TGGT1_236570 Lysine decarboxylase family protein, Toxoplasma gondii

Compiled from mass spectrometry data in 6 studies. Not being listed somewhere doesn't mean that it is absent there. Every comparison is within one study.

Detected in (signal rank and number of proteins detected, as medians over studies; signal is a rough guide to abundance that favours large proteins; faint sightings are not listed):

tachyzoites [no. 310 of 4400 (3 studies, 290 to 410)]
cultured cells [no. 420 of 2600 (1 study)]

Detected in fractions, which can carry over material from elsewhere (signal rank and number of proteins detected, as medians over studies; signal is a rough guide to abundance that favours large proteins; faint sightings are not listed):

tachyzoites, secreted proteins [no. 120 of 610 (1 study)]

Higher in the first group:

Toxoplasma gondii infection vs uninfected — cultured human cells — quantified only in infected (n=6)